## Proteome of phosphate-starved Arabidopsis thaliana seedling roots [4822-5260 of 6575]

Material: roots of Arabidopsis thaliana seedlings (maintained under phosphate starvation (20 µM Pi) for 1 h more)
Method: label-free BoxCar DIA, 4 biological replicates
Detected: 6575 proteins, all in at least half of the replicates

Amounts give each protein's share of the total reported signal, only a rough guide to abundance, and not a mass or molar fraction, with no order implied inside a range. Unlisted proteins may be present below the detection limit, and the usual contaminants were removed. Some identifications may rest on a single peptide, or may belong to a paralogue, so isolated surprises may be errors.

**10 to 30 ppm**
symbol	protein
ABCG22	ABC transporter G family member 22
AGAL2	Alpha-galactosidase 2
AHL6	AT-hook motif nuclear-localized protein 6
ALAAT2	Alanine aminotransferase 2, mitochondrial
AOR	NADPH-dependent alkenal/one oxidoreductase, chloroplastic
ASN1	Asparagine synthetase [glutamine-hydrolyzing] 1
At1g53645	Uncharacterized protein At1g53645
At1g55840	At1g55840/F14J16_2
At1g59520	(thale cress) hypothetical protein
At1g62730	At1g62730
At1g67750	Probable pectate lyase 5
At1g74440	ER membrane protein, putative (DUF962)
At1g80720	At1g80720
At2g05540	AT2G05540 protein
At2g25830	Probable transcriptional regulatory protein At2g25830
At2g31490	At2g31490
At2g43945	Cysteine sulfinate desulfinase/cysteine desulfurase and related enzymes
At2g44260	DUF946 family protein (DUF946)
At3g08947	ARM repeat superfamily protein
At3g09580	(thale cress) hypothetical protein
At3g19630	Radical SAM superfamily protein
At3g44380	Water stress and hypersensitive response domain-containing protein
At4g02530	Thylakoid lumenal 16.5 kDa protein, chloroplastic
At4g31570	Nucleoporin
At4g37330	Cytochrome P450 like protein
At4g39880	Large ribosomal subunit protein uL23m
AT4G39960.1	
At5g08100	Isoaspartyl peptidase/L-asparaginase 1
At5g19485	Translation initiation factor eIF2B subunit gamma
AT5G23200.1	
At5g55960	Transmembrane protein 245
At5g59540	1-aminocyclopropane-1-carboxylate oxidase homolog 12
At5g63180	Probable pectate lyase 22
At5g67130	PI-PLC X domain-containing protein At5g67130
CASP2	Casparian strip membrane protein 2
CID7	Polyadenylate-binding protein-interacting protein 7
CLASP	CLIP-associated protein
clpP1	Chloroplastic ATP-dependent Clp protease proteolytic subunit 1
COBL8	COBRA-like protein 8
CYP72A13	Cytochrome P450 72A13
EGY2	Probable zinc metalloprotease EGY2, chloroplastic
FTSH2	ATP-dependent zinc metalloprotease FTSH 2, chloroplastic
HMGB4	High mobility group B protein 4
HOP3	Hsp70-Hsp90 organizing protein 3
ISE2	DExH-box ATP-dependent RNA helicase DExH15 chloroplastic
LIG1	DNA ligase 1
LOX4	Lipoxygenase 4, chloroplastic
LTPG2	Non-specific lipid transfer protein GPI-anchored 2
MCTP6	Multiple C2 domain and transmembrane region protein 6
MED14	Mediator of RNA polymerase II transcription subunit 14
MPK3	Mitogen-activated protein kinase 3
PAE3	Pectin acetylesterase 3
PBL27	Serine/threonine-protein kinase PBL27
PCAP2	Plasma membrane-associated cation-binding protein 2
PCO3	Plant cysteine oxidase 3
PFK2	ATP-dependent 6-phosphofructokinase 2
PME7	Probable pectinesterase/pectinesterase inhibitor 7
PMEI4	Pectinesterase inhibitor 4
PUB44	U-box domain-containing protein 44
RBG4	Glycine-rich RNA-binding protein 4, mitochondrial
RLP54	Receptor-like protein 54
RPL11	Large ribosomal subunit protein uL11c
RPL24C	Probable ribosome biogenesis protein RLP24
RPL31C	Large ribosomal subunit protein eL31x
RPL5B	Large ribosomal subunit protein uL18y
SARD4	Protein SAR DEFICIENT 4
SEC15A	Exocyst complex component SEC15A
SH3P3	SH3 domain-containing protein 3
SOG1	SUPPRESSOR OF GAMMA RESPONSE 1
TED7	Protein TRACHEARY ELEMENT DIFFERENTIATION-RELATED 7
TIG	Trigger factor-like protein TIG, Chloroplastic
TOL3	TOM1-like protein 3
TPS10	Probable alpha,alpha-trehalose-phosphate synthase [UDP-forming] 10
UPF2	Regulator of nonsense transcripts UPF2
XCP1	Cysteine protease XCP1
XTH19	Xyloglucan endotransglucosylase/hydrolase protein 19
ZEP	Zeaxanthin epoxidase, chloroplastic

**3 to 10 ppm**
gene name	protein
ABC1K8	Protein ACTIVITY OF BC1 COMPLEX KINASE 8, chloroplastic
ABCB1	ABC transporter B family member 1
ABCB20	ABC transporter B family member 20
ABCB27	ABC transporter B family member 27
ACP4	Acyl carrier protein 4, chloroplastic
ACX1.2	Putative peroxisomal acyl-coenzyme A oxidase 1.2
AER	NADPH-dependent oxidoreductase 2-alkenal reductase
AGT3	Alanine--glyoxylate aminotransferase 2 homolog 2, mitochondrial
AHK4	Histidine kinase 4
AHL20	AT-hook motif nuclear-localized protein 20
AHL27	AT-hook motif nuclear-localized protein 27
AKR4C11	Aldo-keto reductase family 4 member C11
AKT1	Potassium channel AKT1
AL3	PHD finger protein ALFIN-LIKE 3
ALA10	Phospholipid-transporting ATPase 10
AMT1-3	Ammonium transporter 1 member 3
APC7	Anaphase-promoting complex subunit 7
ARAD1	Probable arabinosyltransferase ARAD1
ARID4	AT-rich interactive domain-containing protein 4
ARP6	Actin-related protein 6
At1g03730	(thale cress) hypothetical protein
At1g04420	Aldo/keto reducatase family protein
AT1G04530.1	
At1g05430	Uncharacterized protein At1g05430
At1g06060	LisH and RanBPM domains containing protein
At1g07080	At1g07080/F10K1_15
At1g08160	Uncharacterized protein At1g08160
At1g09490	NAD-dependent epimerase/dehydratase domain-containing protein
At1g10310	NADPH-dependent pterin aldehyde reductase
At1g10580	Pre-mRNA-processing factor 17
At1g13130	At1g13130
At1g13820	Alpha/beta-Hydrolases superfamily protein
At1g13930	Nodulin-related protein 2
At1g14210	Uncharacterized protein
At1g14220	F7A19.32 protein
At1g16210	Coiled-coil domain-containing protein
AT1G17210.1	
At1g20430	Uncharacterized protein
At1g26550	Peptidyl-prolyl cis-trans isomerase
At1g27595	Symplekin
At1g28600	GDSL esterase/lipase At1g28600
AT1G29050.1	
At1g30470	SIT4 phosphatase-associated family protein
At1g33040	Nascent polypeptide-associated complex subunit alpha-like protein 5
At1g33780	Electron transporter, putative (DUF179)
At1g34300	G-type lectin S-receptor-like serine/threonine-protein kinase At1g34300
At1g42960	Inner membrane localized protein
At1g48930	Endoglucanase 5
AT1G49400.1	
At1g51160	Trafficking protein particle complex subunit
At1g51880	Probable LRR receptor-like serine/threonine-protein kinase At1g51880
At1g53430	Probable LRR receptor-like serine/threonine-protein kinase At1g53430
At1g60730	Probable aldo-keto reductase 5
At1g63810	Nucleolar protein
AT1G64370.1	
At1g64390	Endoglucanase 6
At1g71840	Transducin family protein / WD-40 repeat family protein
At1g71900	Probable magnesium transporter NIPA4
At1g72880	AT1G72880 protein
At1g77520	At1g77520
At1g79720	(thale cress) hypothetical protein
AT1G80210.1	
At1g80480	CobW C-terminal domain-containing protein
At2g02050	NADH dehydrogenase [ubiquinone] 1 beta subcomplex subunit 7
At2g03430	Putative ankyrin
At2g03690	Ubiquinone biosynthesis protein COQ4 homolog, mitochondrial
At2g14610	Pathogenesis-related protein 1
At2g14835	Expressed protein
At2g18360	Alpha/beta-Hydrolases superfamily protein
At2g18770	Signal recognition particle receptor subunit beta
At2g19790	AP-4 complex subunit sigma
At2g31350	Hydroxyacylglutathione hydrolase 2, mitochondrial
At2g34300	Probable methyltransferase PMT25
At2g35800	EF-hand domain-containing protein
At2g37160	Uncharacterized protein At2g37160
At2g38790	Uncharacterized protein At2g38790
At2g40280	Probable methyltransferase PMT23
AT2G40316.1	
At2g45260	Myosin-4 protein (DUF641)
At2g47970	NPL4-like protein 2
At3g02510	Regulator of chromosome condensation (RCC1) family protein
At3g03090	D-xylose-proton symporter-like 1
At3g03980	NADPH-dependent aldehyde reductase-like protein, chloroplastic
AT3G07750.1	
At3g09570	Lung seven transmembrane receptor family protein
At3g12050	Uncharacterized protein At3g12050
At3g14780	Callose synthase
At3g15160	AP-5 complex subunit zeta-1
At3g20720	Amino-terminal region of chorein
At3g24490	Uncharacterized protein At3g24490
AT3G26440.1	AT3g26440/F20C19_16
At3g26700	non-specific serine/threonine protein kinase
At3g51350	Eukaryotic aspartyl protease family protein
At3g51580	(thale cress) hypothetical protein
At3g53390	Transducin/WD40 repeat-like superfamily protein
At3g55020	Ypt/Rab-GAP domain of gyp1p superfamily protein
At3g56820	AT3g56820/T8M16_150
At3g58640	non-specific serine/threonine protein kinase
At3g59840	Allyl alcohol dehydrogenase-like protein
At3g60810	(thale cress) hypothetical protein
At3g62450	(thale cress) hypothetical protein
At4g01350	Putative CHP-rich zinc finger protein
At4g02370	AT4g02370 protein
At4g11160	Translation initiation factor IF-2, mitochondrial
At4g12770/AUXI1	Auxilin-related protein 2
At4g13200	Uncharacterized protein At4g13200, chloroplastic
AT4G14000.1	
At4g16380	Heavy metal transport/detoxification superfamily protein
At4g16580	Probable protein phosphatase 2C 55
At4g22285	Ubiquitin C-terminal hydrolases superfamily protein
At4g23530	ROH1, putative (DUF793)
At4g24880	Snurportin-1
At4g31530	NAD(P)-binding domain-containing protein
At4g32260	ATPase b'-subunit
At4g33400	Dem-like protein
At4g33625	At4g33625
At4g36700	Vicilin-like seed storage protein At4g36700
At4g36850	AT4G36850 protein
At4g36960	RRM domain-containing protein
At4g38420	AT4G38420 protein
AT4G38810.2	
At5g01390	J domain-containing protein
AT5G03880.1	
At5g05200	Uncharacterized aarF domain-containing protein kinase At5g05200, chloroplastic
At5g08650	Translation factor GUF1 homolog, chloroplastic
At5g14120	(thale cress) hypothetical protein
At5g14430	Probable methyltransferase PMT9
At5g14460	tRNA pseudouridine(55) synthase
At5g16120	Serine aminopeptidase S33 domain-containing protein
AT5G17170.1	
At5g17760	AAA-ATPase At5g17760
AT5G19290.1	
At5g35170	Adenylate kinase 5, chloroplastic
AT5G35730.1	
At5g39800	(thale cress) hypothetical protein
At5g47730	CRAL-TRIO domain-containing protein
At5g49215	Pectin lyase-like superfamily protein
At5g58410	E3 ubiquitin-protein ligase listerin
At5g58800	Probable NAD(P)H dehydrogenase (quinone) FQR1-like 3
At5g59870	Probable histone H2A.7
At5g60460	Protein transport protein Sec61 subunit beta
At5g61260	Calmodulin-binding domain-containing protein
At5g63260	Zinc finger CCCH domain-containing protein 67
At5g64460	Phosphoglycerate mutase-like protein 1
ATG2	Autophagy-related protein 2
ATP6-1/ATP6-2	ATP synthase subunit a-1
atpE	ATP synthase epsilon chain, chloroplastic
B'ZETA	Serine/threonine protein phosphatase 2A 59 kDa regulatory subunit B' zeta isoform
B1L	Protein BYPASS1-LIKE
BGAL8	Beta-galactosidase 8
BGLU26	Beta-glucosidase 26, peroxisomal
BHLH129	Transcription factor bHLH129
BIG4	Brefeldin A-inhibited guanine nucleotide-exchange protein 4
BOLA2	Protein BOLA2
BPA1	Binding partner of ACD11 1
CAD7	Cinnamyl alcohol dehydrogenase 7
CB5-A	Cytochrome b5 isoform A
CBC2	Serine/threonine-protein kinase 52
CCR4-6	Carbon catabolite repressor protein 4 homolog 6
CEP1	KDEL-tailed cysteine endopeptidase CEP1
CESA2	Cellulose synthase A catalytic subunit 2 [UDP-forming]
CESA6	Cellulose synthase A catalytic subunit 6 [UDP-forming]
CHLM	Magnesium protoporphyrin IX methyltransferase, chloroplastic
CIA1	Protein CIA1
CID10	Polyadenylate-binding protein-interacting protein 10
CJD1	Protein CHLOROPLAST J-LIKE DOMAIN 1, chloroplastic
CML14	Probable calcium-binding protein CML14
CNGC6	Probable cyclic nucleotide-gated ion channel 6
CPA	N-carbamoylputrescine amidase
CPN10-2	10 kDa chaperonin 2, chloroplastic
CPSF100	Cleavage and polyadenylation specificity factor subunit 2
CRD1	Magnesium-protoporphyrin IX monomethyl ester [oxidative] cyclase, chloroplastic
CRSP	CO(2)-response secreted protease
CXE11	Probable carboxylesterase 11
CYCL1-1	Cyclin-L1-1
CYP71	Peptidyl-prolyl cis-trans isomerase CYP71
CYP71B11	Cytochrome P450 71B11
CYP86A1	Cytochrome P450 86A1
CYS1	Cysteine proteinase inhibitor 1
DEK2	DEK domain-containing chromatin-associated protein 2
DEK3	DEK domain-containing chromatin-associated protein 3
DGK5	Diacylglycerol kinase 5
DGK7/DGK4	Diacylglycerol kinase 7
DGS1	Protein DGS1, mitochondrial
DRP1B	Phragmoplastin DRP1B
DTX29	Protein DETOXIFICATION 29
DUF7	DUF724 domain-containing protein 7
ECA1	Calcium-transporting ATPase 1, endoplasmic reticulum-type
ECH	Golgi apparatus membrane protein-like protein ECHIDNA
EGY1	Probable zinc metalloprotease EGY1, chloroplastic
EMB2247	Valine--tRNA ligase, chloroplastic/mitochondrial 2
ERD10	Dehydrin ERD10
FAMT	Farnesoic acid carboxyl-O-methyltransferase
FAX3	Protein FATTY ACID EXPORT 3, chloroplastic
FKBP19	Peptidyl-prolyl cis-trans isomerase FKBP19, chloroplastic
FKFBP	6-phosphofructo-2-kinase/fructose-2,6-bisphosphatase
FLS1	Flavonol synthase/flavanone 3-hydroxylase
FLS3	Flavonol synthase 3
FMOGS-OX3	Flavin-containing monooxygenase FMO GS-OX3
FTSH4	ATP-dependent zinc metalloprotease FTSH 4, mitochondrial
FTSZ2-2	Cell division protein FtsZ homolog 2-2, chloroplastic
FUT11	Glycoprotein 3-alpha-L-fucosyltransferase A
GAE1	UDP-glucuronate 4-epimerase 1
GB1	Guanine nucleotide-binding protein subunit beta
GLIP2	GDSL esterase/lipase 2
GLIP5	GDSL esterase/lipase 5
GRF11	14-3-3-like protein GF14 omicron
GRIP	Protein GRIP
GSTL3	Glutathione S-transferase L3
GXM3	Glucuronoxylan 4-O-methyltransferase 3
HAB2	Protein phosphatase 2C 7
HAC1	Protein HIGH ARSENIC CONTENT 1, mitochondrial
HHL1	Protein HHL1, chloroplastic
HISN1B	ATP phosphoribosyltransferase 2, chloroplastic
HMA4	Putative cadmium/zinc-transporting ATPase HMA4
HOS15	WD40 repeat-containing protein HOS15
HSP17.6B	17.6 kDa class I heat shock protein 2
ILL1	IAA-amino acid hydrolase ILR1-like 1
IPK2a	Inositol polyphosphate multikinase alpha
IPSP	Metal-independent phosphoserine phosphatase
IRX9H	Probable beta-1,4-xylosyltransferase IRX9H
ISPD	2-C-methyl-D-erythritol 4-phosphate cytidylyltransferase, chloroplastic
JAL46	Jacalin-related lectin 46
JAR1	Jasmonoyl--L-amino acid synthetase JAR1
JMJ14	Lysine-specific demethylase JMJ14
KIP	Protein KINKY POLLEN
KTI12	Protein KTI12 homolog
KTI6	Kunitz trypsin inhibitor 6
LARP1A	La-related protein 1A
LCB2b/LCB2a	Long chain base biosynthesis protein 2b
LHCA2	Photosystem I chlorophyll a/b-binding protein 2, chloroplastic
LHCB4.3	Chlorophyll a-b binding protein CP29.3, chloroplastic
LRK10L-1.4	LEAF RUST 10 DISEASE-RESISTANCE LOCUS RECEPTOR-LIKE PROTEIN KINASE-like 1.4
MBD11	Methyl-CpG-binding domain-containing protein 11
MCM2	DNA replication licensing factor MCM2
MEMB11	Membrin-11
MGD3	Monogalactosyldiacylglycerol synthase 3, chloroplastic
MIEL1	E3 ubiquitin-protein ligase MIEL1
ML1	Protein MEI2-like 1
MLP165	MLP-like protein 165
MON1	Vacuolar fusion protein MON1 homolog
MORF9	Multiple organellar RNA editing factor 9, chloroplastic
MPK16	Mitogen-activated protein kinase 16
MPK4	Mitogen-activated protein kinase 4
MVD2	Diphosphomevalonate decarboxylase MVD2, peroxisomal
NCA1	Protein NCA1
NET1D	Protein NETWORKED 1D
NFYC9/NFYC3	Nuclear transcription factor Y subunit C-9
NHX3	Sodium/hydrogen exchanger 3
NLE1	Notchless protein homolog
NPF8.1	Protein NRT1/ PTR FAMILY 8.1
NRPB7	DNA-directed RNA polymerase II subunit 7
NRPB8A	DNA-directed RNA polymerases II and V subunit 8A
NUDT11	Nudix hydrolase 11
OFUT30	O-fucosyltransferase 30
OMA1	Mitochondrial metalloendopeptidase OMA1
OPT4	Oligopeptide transporter 4
ORP3B	Oxysterol-binding protein-related protein 3B
OVA6	Proline--tRNA ligase, chloroplastic/mitochondrial
P2	NADP-dependent alkenal double bond reductase P2
P4H9	Probable prolyl 4-hydroxylase 9
PAE12	Pectin acetylesterase 12
PAHX	Phytanoyl-CoA dioxygenase
PAP29	Probable inactive purple acid phosphatase 29
PATL5	Patellin-5
PCN	WD repeat-containing protein PCN
PDPK1	3-phosphoinositide-dependent protein kinase 1
PER60	Peroxidase 60
PER66	Peroxidase 66
PES	Pescadillo homolog
PFD1	Prefoldin subunit 1
PGL1	Probable 6-phosphogluconolactonase 1
PGRL1B	PGR5-like protein 1B, chloroplastic
PHOT2	Phototropin-2
PHT4;4	Ascorbate transporter, chloroplastic
PLR3	Probable pinoresinol-lariciresinol reductase 3
PLSP1	Chloroplast processing peptidase
PMAT1	Phenolic glucoside malonyltransferase 1
PME16	Probable pectinesterase/pectinesterase inhibitor 16
PMI2/PMI1	Mannose-6-phosphate isomerase 2
POT13	Potassium transporter 13
PPL1	PsbP-like protein 1, chloroplastic
PRL1	Protein pleiotropic regulatory locus 1
PRMT11	Protein arginine N-methyltransferase 1.1
PRMT16	Protein arginine N-methyltransferase 1.6
PTI13	PTI1-like tyrosine-protein kinase 3
PUB41	U-box domain-containing protein 41
PUX10	Plant UBX domain-containing protein 10
PUX2	Plant UBX domain-containing protein 2
PXN	Peroxisomal nicotinamide adenine dinucleotide carrier
RABE1A	Ras-related protein RABE1a
RABF1	Ras-related protein RABF1
RAE1	Protein RAE1
RAPTOR1	Regulatory-associated protein of TOR 1
RBP47A	Polyadenylate-binding protein RBP47A
RBX1A	RING-box protein 1a
RFC2	Replication factor C subunit 2
RFC3	Replication factor C subunit 3
RFC4	Replication factor C subunit 4
RFS1	Probable galactinol--sucrose galactosyltransferase 1
RH17	DEAD-box ATP-dependent RNA helicase 17
RH3	DEAD-box ATP-dependent RNA helicase 3, chloroplastic
RH9	DEAD-box ATP-dependent RNA helicase 9, mitochondrial
RLK902	Probable inactive receptor kinase RLK902
RPL10B	Large ribosomal subunit protein uL16y
RPL35AB	Large ribosomal subunit protein eL33z
RSZ21	Serine/arginine-rich splicing factor RSZ21
SAC4	Phosphoinositide phosphatase SAC4
SAG101	Senescence-associated carboxylesterase 101
SBT1.3	Subtilisin-like protease SBT1.3
SBTI1.1	Subtilisin-like protease SBT1.1
SCAMP1	Secretory carrier-associated membrane protein 1
SCD1	DENN domain and WD repeat-containing protein SCD1
SCPL25	Serine carboxypeptidase-like 25
SCPL46	Serine carboxypeptidase-like 46
SDF2	Stromal cell-derived factor 2-like protein
SE	Serrate RNA effector molecule
SESA5	2S seed storage protein 5
SKIP	SNW/SKI-interacting protein
SKP1B	SKP1-like protein 1B
SMC1	Structural maintenance of chromosomes protein 1
SMT3	24-methylenesterol C-methyltransferase 3
SNC1	Protein SUPPRESSOR OF npr1-1, CONSTITUTIVE 1
SRK2I	Serine/threonine-protein kinase SRK2I
STR16	Thiosulfate sulfurtransferase 16, chloroplastic
SUS5	Sucrose synthase 5
SYP32	Syntaxin-32
SYP43	Syntaxin-43
SYP61	Syntaxin-61
TAF15B	Transcription initiation factor TFIID subunit 15b
TBL14	Protein trichome birefringence-like 14
TGA6	Transcription factor TGA6
TGA9	Transcription factor TGA9
THE1	Receptor-like protein kinase THESEUS 1
THI2.1	Thionin-2.1
TMN10	Transmembrane 9 superfamily member 10
TOM2A	Tobamovirus multiplication protein 2A
TOR1	Microtubule-associated protein TORTIFOLIA1
TPS5	Alpha,alpha-trehalose-phosphate synthase [UDP-forming] 5
TPT	Triose phosphate/phosphate translocator TPT, chloroplastic
TRM9	tRNA (carboxymethyluridine(34)-5-O)-methyltransferase
TSC10B	3-dehydrosphinganine reductase TSC10B
TTM3	Triphosphate tunnel metalloenzyme 3
TUBG1/TUBG2	Tubulin gamma-1 chain
TYRAAT1	Arogenate dehydrogenase 1, chloroplastic
UBP1C	Oligouridylate-binding protein 1C
UBP8	Ubiquitin carboxyl-terminal hydrolase 8
UGT73B4	UDP-glycosyltransferase 73B4
UGT74F2	UDP-glycosyltransferase 74F2
UGT75B2	UDP-glycosyltransferase 75B2
UGT84A4	UDP-glycosyltransferase 84A4
UREG	Urease accessory protein G
UXS6	UDP-glucuronic acid decarboxylase 6
VHA-G1	V-type proton ATPase subunit G1
VIP6	Protein CTR9 homolog
VPS26B	Vacuolar protein sorting-associated protein 26B
VSP2	Vegetative storage protein 2
VTE1	Tocopherol cyclase, chloroplastic
WSD4	Wax ester synthase/diacylglycerol acyltransferase 4
XCT	Protein XAP5 CIRCADIAN TIMEKEEPER
XTH20	Xyloglucan endotransglucosylase/hydrolase protein 20
XTH8	Probable xyloglucan endotransglucosylase/hydrolase protein 8